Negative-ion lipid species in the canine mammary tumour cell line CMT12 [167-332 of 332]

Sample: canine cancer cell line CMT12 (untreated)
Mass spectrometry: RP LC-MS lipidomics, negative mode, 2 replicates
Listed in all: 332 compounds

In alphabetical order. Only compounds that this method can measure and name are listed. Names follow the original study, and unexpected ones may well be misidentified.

PE 16:1_18:2
PE 16:1_20:3
PE 16:1_20:4
PE 16:1_20:5
PE 16:1_22:5
PE 16:1_22:6
PE 17:0_18:0
PE 17:0_20:3
PE 17:0_20:4
PE 17:1_18:1
PE 18:0_18:1
PE 18:0_18:2
PE 18:0_20:1
PE 18:0_20:2
PE 18:0_20:4
PE 18:0_20:5
PE 18:0_22:4
PE 18:0_22:5
PE 18:0_22:6
PE 18:0_24:4
PE 18:0_24:5 (tentative)
PE 18:1/18:1
PE 18:1_18:2
PE 18:1_19:0
PE 18:1_20:1
PE 18:1_20:4
PE 18:1_20:5
PE 18:1_22:0
PE 18:1_22:1
PE 18:1_22:6
PE 18:1_24:0
PE 18:1_24:1
PE 18:2_24:0
PE 18:2_24:1
PE 19:0_20:2
PE 20:0_20:4
PE 20:2_22:2
PE 20:3_24:0
PE 20:4_22:0
PE 20:4_24:0
PE 20:4_24:1
PE O-16:0/18:1
PE O-16:0/20:2
PE O-16:1/16:1
PE O-16:1/18:1
PE O-18:0/16:0
PE O-18:0/20:2
PE O-18:0/20:3
PE O-18:0/22:2
PE O-18:1/16:0
PE O-18:1/18:1
PE O-18:1/20:0
PE O-18:1/20:1
PE O-18:1/20:2
PE O-18:1/22:0
PE O-18:1/22:1
PE O-18:1/22:2
PE O-18:1/22:4
PE O-20:1/16:0
PE O-20:1/22:4
PE O-22:1/20:4
PE P-16:0/17:1
PE P-16:0/18:3
PE P-16:0/20:4
PE P-16:0/20:5
PE P-16:0/22:4
PE P-16:1/20:4
PE P-18:0/17:1
PE P-18:0/19:1
PE P-18:0/20:4
PE P-18:0/20:5
PE P-18:0/22:5
PE P-18:1/16:1
PE P-18:1/18:1
PE P-18:1/18:2
PE P-18:1/20:4
PE P-18:1/20:5
PE P-18:1/22:2
PE P-18:1/22:4
PE P-18:1/22:5
PE P-18:1/22:6
PE P-20:0/20:4
PE P-20:0/22:6
PE P-20:1/22:1
PE P-20:1/22:2
PE P-20:1/22:5
PE P-22:1/20:4
PG 14:0_18:1
PG 15:0_18:1
PG 16:0/16:0
PG 16:0_18:1
PG 16:0_20:4
PG 16:0_22:6
PG 16:1_22:6
PG 17:0_18:1
PG 18:1/18:1
PG 18:1_18:2
PG 18:1_22:5
PG 18:2_22:6
PG 20:3_22:6
PG 20:4_22:6
PG 22:6_22:6
PI 14:1_18:0
PI 16:0_18:1
PI 16:0_20:3
PI 16:0_20:4
PI 16:0_22:6
PI 16:0_24:4
PI 16:1_16:1
PI 16:1_18:1
PI 16:1_20:4
PI 17:0_20:4
PI 17:1_20:4
PI 18:0_18:1
PI 18:0_18:2
PI 18:0_20:4
PI 18:0_22:3
PI 18:0_22:4
PI 18:0_22:6
PI 18:1_18:1
PI 18:1_20:2
PI 18:1_20:3
PI 18:1_20:4
PI 18:1_20:5
PI 18:1_22:5
PI 18:1_22:6
PI 20:4_20:4
PI O-18:1_20:4
PS 16:0_16:1
PS 16:0_18:0
PS 16:0_20:3
PS 16:0_20:4
PS 16:1_18:1
PS 16:1_19:1
PS 17:1_18:0
PS 18:0_18:1
PS 18:0_20:1
PS 18:0_20:2
PS 18:0_20:3
PS 18:0_22:4
PS 18:0_24:6
PS 18:1_18:1
PS 18:1_18:2
PS 18:1_18:4
PS 18:1_19:1
PS 18:1_20:4
PS 18:1_22:0
PS 18:1_22:1
PS 18:1_24:0
PS 18:1_24:1
PS 18:2_20:3
PS 19:1_20:4 (tentative)
PS 20:1_20:2
PS 20:3_20:3
PS 20:3_20:4
PS 20:3_22:5
PS 20:3_22:6
PS 20:4_24:1
PS O-16:1_20:4
PS O-18:1_16:1
PS O-18:1_18:1
PS O-18:1_20:4
PS P-18:1_16:1
PS P-18:1_18:1
PS P-18:1_20:4
Stearic acid